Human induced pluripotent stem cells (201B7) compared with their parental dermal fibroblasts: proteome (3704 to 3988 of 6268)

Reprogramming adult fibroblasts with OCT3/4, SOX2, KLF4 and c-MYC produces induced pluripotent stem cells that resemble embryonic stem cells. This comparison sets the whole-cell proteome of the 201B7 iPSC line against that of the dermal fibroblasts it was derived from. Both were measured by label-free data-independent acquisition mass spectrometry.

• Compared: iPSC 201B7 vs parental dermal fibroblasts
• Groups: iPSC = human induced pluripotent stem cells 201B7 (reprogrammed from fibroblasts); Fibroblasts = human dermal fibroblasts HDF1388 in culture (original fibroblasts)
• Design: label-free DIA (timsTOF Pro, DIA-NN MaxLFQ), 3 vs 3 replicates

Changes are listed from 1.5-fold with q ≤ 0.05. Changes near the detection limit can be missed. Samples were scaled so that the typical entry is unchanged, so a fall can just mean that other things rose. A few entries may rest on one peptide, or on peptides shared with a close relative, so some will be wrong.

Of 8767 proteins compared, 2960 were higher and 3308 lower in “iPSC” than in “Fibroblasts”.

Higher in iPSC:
gene name	accession	protein	fold change	replicates agreeing
OS9	Q13438	Protein OS-9	2.6-fold	3/3
MSL1	Q68DK7	Male-specific lethal 1 homolog	2.6-fold	3/3
UTP23	Q9BRU9	rRNA-processing protein UTP23 homolog	2.6-fold	3/3
ZNF579	Q8NAF0	Zinc finger protein 579	2.6-fold	3/3
IPO11	Q9UI26	Importin-11	2.6-fold	3/3
NOM1	Q5C9Z4	Nucleolar MIF4G domain-containing protein 1	2.6-fold	3/3
PRUNE1	Q86TP1	Exopolyphosphatase PRUNE1	2.6-fold	3/3
DAZAP1	Q96EP5	DAZ-associated protein 1	2.6-fold	3/3
TOP2B	Q02880	DNA topoisomerase 2-beta	2.6-fold	3/3
PPP4R3A	Q6IN85	Serine/threonine-protein phosphatase 4 regulatory subunit 3A	2.6-fold	3/3
SRSF9	Q13242	Serine/arginine-rich splicing factor 9	2.6-fold	3/3
C18orf21	Q32NC0	UPF0711 protein C18orf21	2.6-fold	3/3
WTAP	Q15007	Pre-mRNA-splicing regulator WTAP	2.6-fold	3/3
PPHLN1	Q8NEY8	Periphilin-1	2.6-fold	3/3
IPO4	Q8TEX9	Importin-4	2.6-fold	3/3
COL18A1	P39060	Collagen alpha-1(XVIII) chain	2.6-fold	3/3
WDR46	O15213	WD repeat-containing protein 46	2.6-fold	3/3
RBM15B	Q8NDT2	Putative RNA-binding protein 15B	2.6-fold	3/3
IWS1	Q96ST2	Protein IWS1 homolog	2.6-fold	3/3
ZNF638	Q14966	Zinc finger protein 638	2.6-fold	3/3
PRKRIP1	Q9H875	PRKR-interacting protein 1	2.6-fold	3/3
CHMP1B	Q7LBR1	Charged multivesicular body protein 1b	2.6-fold	3/3
SUGP2	Q8IX01	SURP and G-patch domain-containing protein 2	2.6-fold	3/3
RPUSD2	Q8IZ73	Pseudouridylate synthase RPUSD2	2.6-fold	3/3
NHEJ1	Q9H9Q4	Non-homologous end-joining factor 1	2.6-fold	3/3
PAK1IP1	Q9NWT1	p21-activated protein kinase-interacting protein 1	2.6-fold	3/3
ZC3H4	Q9UPT8	Zinc finger CCCH domain-containing protein 4	2.6-fold	3/3
HTATSF1	O43719	17S U2 SnRNP complex component HTATSF1	2.6-fold	3/3
RALY	Q9UKM9	RNA-binding protein Raly	2.6-fold	3/3
GTPBP4	Q9BZE4	GTP-binding protein 4	2.6-fold	3/3
RBM28	Q9NW13	RNA-binding protein 28	2.6-fold	3/3
SIRT6	Q8N6T7	NAD-dependent protein deacylase sirtuin-6	2.6-fold	3/3
GPN1	Q9HCN4	GPN-loop GTPase 1	2.6-fold	3/3
COQ8A	Q8NI60	Atypical kinase COQ8A, mitochondrial	2.6-fold	3/3
RBM39	Q14498	RNA-binding protein 39	2.6-fold	3/3
DDX39A	O00148	ATP-dependent RNA helicase DDX39A	2.6-fold	3/3
SMG5	Q9UPR3	Nonsense-mediated mRNA decay factor SMG5	2.6-fold	3/3
MELK	Q14680	Maternal embryonic leucine zipper kinase	2.6-fold	3/3
PPP4R3B	Q5MIZ7	Serine/threonine-protein phosphatase 4 regulatory subunit 3B	2.6-fold	3/3
TNPO3	Q9Y5L0	Transportin-3	2.6-fold	3/3
RRP12	Q5JTH9	RRP12-like protein	2.6-fold	3/3
USP13	Q92995	Ubiquitin carboxyl-terminal hydrolase 13	2.6-fold	3/3
GAN	Q9H2C0	Gigaxonin	2.6-fold	3/3
DDX51	Q8N8A6	ATP-dependent RNA helicase DDX51	2.6-fold	3/3
HACL1	Q9UJ83	2-hydroxyacyl-CoA lyase 1	2.6-fold	3/3
NDUFB11	Q9NX14	NADH dehydrogenase [ubiquinone] 1 beta subcomplex subunit 11, mitochondrial	2.6-fold	3/3
CDK2AP1	O14519	Cyclin-dependent kinase 2-associated protein 1	2.6-fold	3/3
UTP15	Q8TED0	U3 small nucleolar RNA-associated protein 15 homolog	2.6-fold	3/3
SPG11	Q96JI7	Spatacsin	2.6-fold	3/3
CPSF2	Q9P2I0	Cleavage and polyadenylation specificity factor subunit 2	2.6-fold	3/3
CTDP1	Q9Y5B0	RNA polymerase II subunit A C-terminal domain phosphatase	2.6-fold	3/3
SLC3A2	P08195	Amino acid transporter heavy chain SLC3A2	2.6-fold	3/3
ZNF460	Q14592	Zinc finger protein 460	2.6-fold	3/3
DGKZ	Q13574	Diacylglycerol kinase zeta	2.6-fold	2/2
MED21	Q13503	Mediator of RNA polymerase II transcription subunit 21	2.6-fold	3/3
COX17	Q14061	Cytochrome c oxidase copper chaperone	2.6-fold	3/3
ELF2	Q15723	ETS-related transcription factor Elf-2	2.6-fold	3/3
NUP205	Q92621	Nuclear pore complex protein Nup205	2.6-fold	3/3
SNRNP40	Q96DI7	U5 small nuclear ribonucleoprotein 40 kDa protein	2.6-fold	3/3
MRRF	Q96E11	Ribosome-recycling factor, mitochondrial	2.6-fold	3/3
ZNF326	Q5BKZ1	DBIRD complex subunit ZNF326	2.6-fold	3/3
NT5DC2	Q9H857	5'-nucleotidase domain-containing protein 2	2.6-fold	3/3
RBM12B	Q8IXT5	RNA-binding protein 12B	2.6-fold	3/3
GATAD1	Q8WUU5	GATA zinc finger domain-containing protein 1	2.5-fold	3/3
ERBB2	P04626	Receptor tyrosine-protein kinase erbB-2	2.5-fold	3/3
COPA	P53621	Coatomer subunit alpha	2.5-fold	3/3
MRNIP	Q6NTE8	MRN complex-interacting protein	2.5-fold	3/3
ZNF280C	Q8ND82	Zinc finger protein 280C	2.5-fold	3/3
ANLN	Q9NQW6	Anillin	2.5-fold	3/3
SPDL1	Q96EA4	Protein Spindly	2.5-fold	3/3
DUSP11	O75319	RNA/RNP complex-1-interacting phosphatase	2.5-fold	3/3
LSM14B	Q9BX40	Protein LSM14 homolog B	2.5-fold	3/3
CDC40	O60508	Pre-mRNA-processing factor 17	2.5-fold	3/3
CSNK1A1	P48729	Casein kinase I isoform alpha	2.5-fold	3/3
CMTR1	Q8N1G2	Cap-specific mRNA (nucleoside-2'-O-)-methyltransferase 1	2.5-fold	3/3
RBM27	Q9P2N5	RNA-binding protein 27	2.5-fold	3/3
MIER1	Q8N108	Mesoderm induction early response protein 1	2.5-fold	3/3
PHF21A	Q96BD5	PHD finger protein 21A	2.5-fold	3/3
KATNA1	O75449	Katanin p60 ATPase-containing subunit A1	2.5-fold	3/3
PRPF8	Q6P2Q9	Pre-mRNA-processing-splicing factor 8	2.5-fold	3/3
ASB9	Q96DX5	Ankyrin repeat and SOCS box protein 9	2.5-fold	3/3
POLR1B	Q9H9Y6	DNA-directed RNA polymerase I subunit RPA2	2.5-fold	3/3
IRF2BP1	Q8IU81	Interferon regulatory factor 2-binding protein 1	2.5-fold	3/3
SUPT7L	O94864	STAGA complex 65 subunit gamma	2.5-fold	3/3
PPT1	P50897	Palmitoyl-protein thioesterase 1	2.5-fold	3/3
TCAF2	A6NFQ2	TRPM8 channel-associated factor 2	2.5-fold	2/2
PRR12	Q9ULL5	Proline-rich protein 12	2.5-fold	3/3
LLGL2	Q6P1M3	LLGL scribble cell polarity complex component 2	2.5-fold	3/3
NARS2	Q96I59	Asparaginyl-tRNA synthetase	2.5-fold	3/3
TELO2	Q9Y4R8	Telomere length regulation protein TEL2 homolog	2.5-fold	3/3
RBM14	Q96PK6	RNA-binding protein 14	2.5-fold	3/3
MED16	Q9Y2X0	Mediator of RNA polymerase II transcription subunit 16	2.5-fold	3/3
MRPS31	Q92665	Small ribosomal subunit protein mS31	2.5-fold	3/3
C5orf22	Q49AR2	UPF0489 protein C5orf22	2.5-fold	3/3
DHCR24	Q15392	Delta(24)-sterol reductase	2.5-fold	3/3
NACA2	Q9H009	Nascent polypeptide-associated complex subunit alpha-2	2.5-fold	2/2
GTF2F2	P13984	General transcription factor IIF subunit 2	2.5-fold	3/3
ADAT2	Q7Z6V5	tRNA-specific adenosine deaminase 2	2.5-fold	3/3
PRPF4	O43172	U4/U6 small nuclear ribonucleoprotein Prp4	2.5-fold	3/3
EIF4A3	P38919	Eukaryotic initiation factor 4A-III	2.5-fold	3/3
SBNO1	A3KN83	Protein strawberry notch homolog 1	2.5-fold	3/3
FKBPL	Q9UIM3	FK506-binding protein-like	2.5-fold	3/3
PDS5A	Q29RF7	Sister chromatid cohesion protein PDS5 homolog A	2.5-fold	3/3
PHF6	Q8IWS0	PHD finger protein 6	2.5-fold	3/3
PRKCI	P41743	Protein kinase C iota type	2.5-fold	3/3
H1-10	Q92522	Histone H1.10	2.5-fold	3/3
VWA5A	O00534	von Willebrand factor A domain-containing protein 5A	2.5-fold	3/3
PPP1R13L	Q8WUF5	RelA-associated inhibitor	2.5-fold	3/3
PPIL2	Q13356	RING-type E3 ubiquitin-protein ligase PPIL2	2.5-fold	3/3
TUBG1	P23258	Tubulin gamma-1 chain	2.5-fold	3/3
SF3A3	Q12874	Splicing factor 3A subunit 3	2.5-fold	3/3
PCCB	P05166	Propionyl-CoA carboxylase beta chain, mitochondrial	2.5-fold	3/3
AK4	P27144	Adenylate kinase 4, mitochondrial	2.5-fold	3/3
HSPE1	P61604	10 kDa heat shock protein, mitochondrial	2.5-fold	3/3
NSL1	Q96IY1	Kinetochore-associated protein NSL1 homolog	2.5-fold	3/3
SMARCD2	Q92925	SWI/SNF-related matrix-associated actin-dependent regulator of chromatin subfamily D member 2	2.5-fold	3/3
TCN2	P20062	Transcobalamin-2	2.5-fold	3/3
PHIP	Q8WWQ0	PH-interacting protein	2.5-fold	3/3
GTPBP3	Q969Y2	5-taurinomethyluridine-[tRNA] synthase subunit GTPB3, mitochondrial	2.5-fold	3/3
PARG	Q86W56	Poly(ADP-ribose) glycohydrolase	2.5-fold	3/3
ADSS2	P30520	Adenylosuccinate synthetase isozyme 2	2.5-fold	3/3
MLF2	Q15773	Myeloid leukemia factor 2	2.5-fold	3/3
UBE3A	Q05086	Ubiquitin-protein ligase E3A	2.5-fold	3/3
SMS	P52788	Spermine synthase	2.5-fold	3/3
FXR1	P51114	RNA-binding protein FXR1	2.5-fold	3/3
RRP36	Q96EU6	Ribosomal RNA processing protein 36 homolog	2.5-fold	3/3
PRRC2C	Q9Y520	Protein PRRC2C	2.5-fold	3/3
ADAR	P55265	Double-stranded RNA-specific adenosine deaminase	2.5-fold	3/3
PHF5A	Q7RTV0	PHD finger-like domain-containing protein 5A	2.5-fold	3/3
EPB41	P11171	Protein 4.1	2.5-fold	3/3
LRP4	O75096	Low-density lipoprotein receptor-related protein 4	2.5-fold	3/3
PAICS	P22234	Bifunctional phosphoribosylaminoimidazole carboxylase/phosphoribosylaminoimidazole succinocarboxamide synthetase	2.5-fold	3/3
CAMSAP1	Q5T5Y3	Calmodulin-regulated spectrin-associated protein 1	2.5-fold	3/3
LRRC41	Q15345	Leucine-rich repeat-containing protein 41	2.5-fold	3/3
PHF23	Q9BUL5	PHD finger protein 23	2.5-fold	3/3
RPAP2	Q8IXW5	Putative RNA polymerase II subunit B1 CTD phosphatase RPAP2	2.5-fold	3/3
PPM1B	O75688	Protein phosphatase 1B	2.5-fold	3/3
SNRNP200	O75643	U5 small nuclear ribonucleoprotein 200 kDa helicase	2.5-fold	3/3
EPC2	Q52LR7	Enhancer of polycomb homolog 2	2.5-fold	3/3
THOC6	Q86W42	THO complex subunit 6	2.5-fold	3/3
HNRNPR	O43390	Heterogeneous nuclear ribonucleoprotein R	2.5-fold	3/3
CCDC12	Q8WUD4	Coiled-coil domain-containing protein 12	2.5-fold	3/3
RBBP4	Q09028	Histone-binding protein RBBP4	2.5-fold	3/3

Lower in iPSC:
gene	protein id	description	fold change	replicates agreeing
RAPGEF2	Q9Y4G8	Rap guanine nucleotide exchange factor 2	3-fold	3/3
AP2B1	P63010	AP-2 complex subunit beta	3-fold	3/3
CASP6	P55212	Caspase-6	3-fold	3/3
GRAMD1B	Q3KR37	Protein Aster-B	3-fold	3/3
SEC61A1	P61619	Protein transport protein Sec61 subunit alpha isoform 1	3-fold	3/3
SPATA20	Q8TB22	Spermatogenesis-associated protein 20	3-fold	3/3
RIPK1	Q13546	Receptor-interacting serine/threonine-protein kinase 1	3-fold	3/3
HPCAL1	P37235	Hippocalcin-like protein 1	3-fold	3/3
PTPRA	P18433	Receptor-type tyrosine-protein phosphatase alpha	3-fold	3/3
BNIP3L	O60238	BCL2/adenovirus E1B 19 kDa protein-interacting protein 3-like	3-fold	3/3
PYGB	P11216	Glycogen phosphorylase, brain form	3-fold	3/3
BBS2	Q9BXC9	BBSome complex member BBS2	3-fold	3/3
LPP	Q93052	Lipoma-preferred partner	3-fold	3/3
ITSN2	Q9NZM3	Intersectin-2	3-fold	3/3
FTH1	P02794	Ferritin heavy chain	3-fold	3/3
UTRN	P46939	Utrophin	3-fold	3/3
SEL1L	Q9UBV2	Protein sel-1 homolog 1	3-fold	3/3
VPS26A	O75436	Vacuolar protein sorting-associated protein 26A	3-fold	3/3
SPAG17	Q6Q759	Sperm-associated antigen 17	3-fold	3/3
IFT172	Q9UG01	Intraflagellar transport protein 172 homolog	3-fold	3/3
PPIB	P23284	Peptidyl-prolyl cis-trans isomerase B	3-fold	3/3
PPP1R21	Q6ZMI0	Protein phosphatase 1 regulatory subunit 21	3-fold	3/3
PLEKHM2	Q8IWE5	Pleckstrin homology domain-containing family M member 2	3-fold	3/3
STAMBPL1	Q96FJ0	AMSH-like protease	3-fold	3/3
TMEM59	Q9BXS4	Transmembrane protein 59	3-fold	3/3
ATP2B1	P20020	Plasma membrane calcium-transporting ATPase 1	3-fold	3/3
PEX11B	O96011	Peroxisomal membrane protein 11B	3-fold	3/3
RAP1GDS1	P52306	Rap1 GTPase-GDP dissociation stimulator 1	3-fold	3/3
AK3	Q9UIJ7	GTP:AMP phosphotransferase AK3, mitochondrial	3-fold	3/3
COPB2	P35606	Coatomer subunit beta'	3-fold	3/3
CHDH	Q8NE62	Choline dehydrogenase, mitochondrial	3-fold	3/3
AGO3	Q9H9G7	Protein argonaute-3	3-fold	3/3
ARHGAP23	Q9P227	Rho GTPase-activating protein 23	3-fold	3/3
KIF2A	O00139	Kinesin-like protein KIF2A	3-fold	3/3
AIP	O00170	AH receptor-interacting protein	3-fold	3/3
UBE3C	Q15386	Ubiquitin-protein ligase E3C	3-fold	3/3
DOCK2	Q92608	Dedicator of cytokinesis protein 2	3-fold	3/3
TLN2	Q9Y4G6	Talin-2	3-fold	3/3
PSME2	Q9UL46	Proteasome activator complex subunit 2	3-fold	3/3
PXMP4	Q9Y6I8	Peroxisomal membrane protein 4	3-fold	3/3
IQGAP1	P46940	Ras GTPase-activating-like protein IQGAP1	3-fold	3/3
THBS4	P35443	Thrombospondin-4	2.9-fold	3/3
CNN1	P51911	Calponin-1	2.9-fold	3/3
ANO6	Q4KMQ2	Anoctamin-6	2.9-fold	3/3
ERGIC2	Q96RQ1	Endoplasmic reticulum-Golgi intermediate compartment protein 2	2.9-fold	3/3
IFITM3	Q01628	Interferon-induced transmembrane protein 3	2.9-fold	3/3
AP1S1	P61966	AP-1 complex subunit sigma-1A	2.9-fold	3/3
SIL1	Q9H173	Nucleotide exchange factor SIL1	2.9-fold	3/3
FLNA	P21333	Filamin-A	2.9-fold	3/3
REEP5	Q00765	Receptor expression-enhancing protein 5	2.9-fold	3/3
RUFY1	Q96T51	RUN and FYVE domain-containing protein 1	2.9-fold	3/3
WDR91	A4D1P6	WD repeat-containing protein 91	2.9-fold	3/3
PPP1R12C	Q9BZL4	Protein phosphatase 1 regulatory subunit 12C	2.9-fold	3/3
TRIM21	P19474	E3 ubiquitin-protein ligase TRIM21	2.9-fold	3/3
TEX264	Q9Y6I9	Testis-expressed protein 264	2.9-fold	3/3
GALK2	Q01415	N-acetylgalactosamine kinase	2.9-fold	3/3
SDF2	Q99470	Stromal cell-derived factor 2	2.9-fold	3/3
ARHGAP5	Q13017	Rho GTPase-activating protein 5	2.9-fold	3/3
LASP1	Q14847	LIM and SH3 domain protein 1	2.9-fold	3/3
SPPL2A	Q8TCT8	Signal peptide peptidase-like 2A	2.9-fold	3/3
TPST1	O60507	Protein-tyrosine sulfotransferase 1	2.9-fold	3/3
DRAM2	Q6UX65	DNA damage-regulated autophagy modulator protein 2	2.9-fold	3/3
LDLRAP1	Q5SW96	Low density lipoprotein receptor adapter protein 1	2.9-fold	3/3
TSC22D2	O75157	TSC22 domain family protein 2	2.9-fold	3/3
GNB4	Q9HAV0	Guanine nucleotide-binding protein subunit beta-4	2.9-fold	3/3
MFSD8	Q8NHS3	Major facilitator superfamily domain-containing protein 8	2.9-fold	3/3
CD276	Q5ZPR3	CD276 antigen	2.9-fold	3/3
PIK3CA	P42336	Phosphatidylinositol 4,5-bisphosphate 3-kinase catalytic subunit alpha isoform	2.9-fold	3/3
DDHD2	O94830	Triacylglycerol hydrolase DDHD2	2.9-fold	3/3
TUBB3	Q13509	Tubulin beta-3 chain	2.9-fold	3/3
CAST	P20810	Calpastatin	2.9-fold	3/3
BAZ2B	Q9UIF8	Bromodomain adjacent to zinc finger domain protein 2B	2.9-fold	3/3
FBXO9	Q9UK97	F-box only protein 9	2.9-fold	3/3
FLRT3	Q9NZU0	Leucine-rich repeat transmembrane protein FLRT3	2.9-fold	3/3
COG7	P83436	Conserved oligomeric Golgi complex subunit 7	2.9-fold	3/3
MAP4K5	Q9Y4K4	Mitogen-activated protein kinase kinase kinase kinase 5	2.9-fold	3/3
GMPPB	Q9Y5P6	Mannose-1-phosphate guanylyltransferase catalytic subunit beta	2.9-fold	3/3
UBXN6	Q9BZV1	UBX domain-containing protein 6	2.9-fold	3/3
MOB3A	Q96BX8	MOB kinase activator 3A	2.9-fold	3/3
PTPN4	P29074	Tyrosine-protein phosphatase non-receptor type 4	2.9-fold	2/2
HDAC10	Q969S8	Polyamine deacetylase HDAC10	2.9-fold	3/3
SLC35A3	Q9Y2D2	UDP-N-acetylglucosamine transporter	2.9-fold	3/3
PSMD9	O00233	26S proteasome non-ATPase regulatory subunit 9	2.9-fold	3/3
LRRC59	Q96AG4	Leucine-rich repeat-containing protein 59	2.9-fold	3/3
PMVK	Q15126	Phosphomevalonate kinase	2.9-fold	3/3
FAM8A1	Q9UBU6	Protein FAM8A1	2.9-fold	3/3
BBS7	Q8IWZ6	BBSome complex member BBS7	2.9-fold	3/3
TWF2	Q6IBS0	Twinfilin-2	2.9-fold	3/3
TCEAL3	Q969E4	Transcription elongation factor A protein-like 3	2.9-fold	3/3
ABAT	P80404	4-aminobutyrate aminotransferase, mitochondrial	2.9-fold	3/3
ISG15	P05161	Ubiquitin-like protein ISG15	2.9-fold	3/3
TBL2	Q9Y4P3	Transducin beta-like protein 2	2.9-fold	3/3
ZNF226	Q9NYT6	Zinc finger protein 226	2.9-fold	3/3
HECA	Q9UBI9	Headcase protein homolog	2.9-fold	3/3
CTIF	O43310	CBP80/20-dependent translation initiation factor	2.9-fold	3/3
LAGE3	Q14657	EKC/KEOPS complex subunit LAGE3	2.9-fold	3/3
ARL4C	P56559	ADP-ribosylation factor-like protein 4C	2.9-fold	3/3
CCDC50	Q8IVM0	Coiled-coil domain-containing protein 50	2.9-fold	3/3
NATD1	Q8N6N6	Protein NATD1	2.8-fold	3/3
FBXO10	Q9UK96	F-box only protein 10	2.8-fold	3/3
PGM3	O95394	Phosphoacetylglucosamine mutase	2.8-fold	3/3
BORCS6	Q96GS4	BLOC-1-related complex subunit 6	2.8-fold	3/3
ARHGDIA	P52565	Rho GDP-dissociation inhibitor 1	2.8-fold	3/3
ERAP1	Q9NZ08	Endoplasmic reticulum aminopeptidase 1	2.8-fold	3/3
COX6C	P09669	Cytochrome c oxidase subunit 6C	2.8-fold	3/3
CAPN5	O15484	Calpain-5	2.8-fold	3/3
XRN1	Q8IZH2	5'-3' exoribonuclease 1	2.8-fold	3/3
ENDOG	Q14249	Endonuclease G, mitochondrial	2.8-fold	3/3
ERRFI1	Q9UJM3	ERBB receptor feedback inhibitor 1	2.8-fold	3/3
LIN7B	Q9HAP6	Protein lin-7 homolog B	2.8-fold	3/3
ATP11B	Q9Y2G3	Phospholipid-transporting ATPase IF	2.8-fold	3/3
TSC22D4	Q9Y3Q8	TSC22 domain family protein 4	2.8-fold	3/3
YIPF5	Q969M3	Protein YIPF5	2.8-fold	3/3
ATF1	P18846	Cyclic AMP-dependent transcription factor ATF-1	2.8-fold	2/2
STX10	O60499	Syntaxin-10	2.8-fold	3/3
NF2	P35240	Merlin	2.8-fold	3/3
ERO1A	Q96HE7	ERO1-like protein alpha	2.8-fold	3/3
ZFPL1	O95159	Zinc finger protein-like 1	2.8-fold	3/3
EIPR1	Q53HC9	EARP and GARP complex-interacting protein 1	2.8-fold	3/3
TOR1A	O14656	Torsin-1A	2.8-fold	3/3
PITRM1	Q5JRX3	Presequence protease, mitochondrial	2.8-fold	3/3
TAX1BP3	O14907	Tax1-binding protein 3	2.8-fold	3/3
KIF13A	Q9H1H9	Kinesin-like protein KIF13A	2.8-fold	3/3
LDHAL6A	Q6ZMR3	L-lactate dehydrogenase A-like 6A	2.8-fold	3/3
HADHB	P55084	Trifunctional enzyme subunit beta, mitochondrial	2.8-fold	3/3
MARVELD1	Q9BSK0	MARVEL domain-containing protein 1	2.8-fold	3/3
RNF170	Q96K19	E3 ubiquitin-protein ligase RNF170	2.8-fold	3/3
HADHA	P40939	Trifunctional enzyme subunit alpha, mitochondrial	2.8-fold	3/3
AFAP1	Q8N556	Actin filament-associated protein 1	2.8-fold	3/3
FAM89B	Q8N5H3	Leucine repeat adapter protein 25	2.8-fold	3/3
INPP5A	Q14642	Inositol polyphosphate-5-phosphatase A	2.8-fold	3/3
SGTB	Q96EQ0	Small glutamine-rich tetratricopeptide repeat-containing protein beta	2.8-fold	3/3
RBPMS	Q93062	RNA-binding protein with multiple splicing	2.8-fold	3/3
TMEM35A	Q53FP2	Novel acetylcholine receptor chaperone	2.8-fold	3/3
FCHSD1	Q86WN1	F-BAR and double SH3 domains protein 1	2.8-fold	3/3
CAPN1	P07384	Calpain-1 catalytic subunit	2.8-fold	3/3
B4GALT4	O60513	Beta-1,4-galactosyltransferase 4	2.8-fold	3/3
RANBP6	O60518	Ran-binding protein 6	2.8-fold	3/3
SZT2	Q5T011	KICSTOR complex protein SZT2	2.8-fold	3/3
COMMD9	Q9P000	COMM domain-containing protein 9	2.8-fold	3/3
DTNBP1	Q96EV8	Dysbindin	2.8-fold	3/3
CASP8	Q14790	Caspase-8	2.8-fold	3/3